== UMOD, Uromodulin in Homo sapiens ==

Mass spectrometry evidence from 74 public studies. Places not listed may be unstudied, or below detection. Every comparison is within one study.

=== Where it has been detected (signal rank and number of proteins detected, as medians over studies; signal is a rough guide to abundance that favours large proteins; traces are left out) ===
• municipal wastewater influent (microbial community with Homo sapiens)	no. 5 of 9000 (1 study)
• urine	no. 2 of 670 (17 studies, middle half 1 to 3)
• kidney stone	no. 20 of 400 (1 study)
• kidney cortex	no. 160 of 4600 (2 studies, 110 to 220)
• tubulointerstitium	no. 110 of 1300 (1 study)
• kidney	no. 190 of 2700 (10 studies, middle half 140 to 390)
• kidney tubulointerstitium	no. 470 of 6800 (1 study)
• intracranial artery	no. 230 of 420 (1 study)
• blood plasma	no. 380 of 840 (5 studies, 150 to 550)
• sperm	no. 790 of 3200 (6 studies, 240 to 1500)
• amniotic fluid cells	no. 780 of 1800 (3 studies, 380 to 1200)
• kidney tubules	no. 1400 of 5000 (1 study)
• Huh7 cells (Homo sapiens with Poliovirus)	no. 860 of 1800 (1 study)
• Huh7 cells (Homo sapiens with Dengue virus)	no. 890 of 1800 (1 study)
• Huh7 cells (Homo sapiens with Zika virus)	no. 980 of 1800 (1 study)
• urinary bladder	no. 3100 of 4600 (1 study)

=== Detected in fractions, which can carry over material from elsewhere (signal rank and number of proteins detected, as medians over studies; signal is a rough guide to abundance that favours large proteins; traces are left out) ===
• urine, extracellular vesicles	no. 4 of 1000 (12 studies, middle half 1 to 28)
• urine, glycosaminoglycan glycopeptide enrichment	no. 2 of 21 (1 study)
• kidney tubulointerstitium, extracellular matrix-enriched fraction	no. 50 of 1500 (1 study)
• wastewater, soluble fraction (Homo sapiens with Sus scrofa with Gallus gallus with Bos taurus with Rattus norvegicus with Mus musculus)	no. 33 of 620 (1 study)
• glomerulus, extracellular matrix-enriched fraction	no. 65 of 1100 (1 study)
• iPSC-derived motor neurons, synaptosomes	no. 140 of 3300 (1 study)
• kidney tubulointerstitium, cellular fraction	no. 160 of 2000 (1 study)
• urine, light chain extract	no. 47 of 160 (1 study)
• blood plasma, depleted of abundant proteins	no. 330 of 1900 (4 studies, 210 to 460)
• glomerulus, cellular fraction	no. 380 of 2300 (1 study)
• amniotic fluid, extracellular vesicles	no. 570 of 3400 (2 studies, 210 to 940)
• LAPC-4 cells, extracellular vesicles	no. 1100 of 5600 (1 study)

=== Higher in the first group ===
• about 26 weeks vs about 20 weeks of gestation [albumin-depleted amniotic fluid from pregnant women]: 1.9× (n=7)
• about 31-33 weeks vs about 20 weeks of gestation [albumin-depleted amniotic fluid from pregnant women]: 2.6× (n=7)
• about 31-33 weeks vs about 26 weeks of gestation [albumin-depleted amniotic fluid from pregnant women]: 1.4× (n=7)
• term vs second trimester gestation [extracellular vesicles isolated from human amniotic fluid]: 29× (n=6)
• diabetic kidney disease vs non-diseased kidney [formalin-fixed paraffin-embedded kidney explant tissue from humans]: 2.4× (n=5)

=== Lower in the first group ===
• chromophobe renal cell carcinoma tumour vs adjacent healthy kidney tissue [adjacent non-tumour kidney tissue from patients with chromophobe renal cell carcinoma]: quantified only in healthy kidney (n=10)
• CKD stage 5 vs healthy controls [urine of adult people]: 8.6× (n=6)
• CKD stage 5 vs CKD stage 1 [urine of adult people]: 15× (n=9)
• recipients 4 weeks after transplantation vs donors before transplantation [urine of people in living kidney transplantation]: 4.6× (n=23)
• recipients 1 year after transplantation vs donors before transplantation [urine of people in living kidney transplantation]: 8.7× (n=4)